## rps28p9 (40S ribosomal protein S28), Xenopus tropicalis

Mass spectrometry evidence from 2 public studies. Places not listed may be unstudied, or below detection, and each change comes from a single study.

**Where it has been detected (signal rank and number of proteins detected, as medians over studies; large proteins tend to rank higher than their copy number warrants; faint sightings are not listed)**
- embryo; #570 of 1900 (1 study)
- toe tip with claw; #900 of 2100 (1 study)
- toe tip; #1100 of 2300 (1 study)
- back skin; #1200 of 2100 (1 study)